**NADH-ubiquinone oxidoreductase 23 kDa subunit, mitochondrial (nuo21.3c) in Neurospora crassa**

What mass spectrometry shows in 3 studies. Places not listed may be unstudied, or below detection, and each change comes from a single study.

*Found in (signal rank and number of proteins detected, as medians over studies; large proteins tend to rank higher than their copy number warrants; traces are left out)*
  mycelium: #1300 of 3600 (1 study)
  conidia: #1300 of 3600 (1 study)
  cultured cells: #1700 of 3200 (2 studies, 1500 to 1800)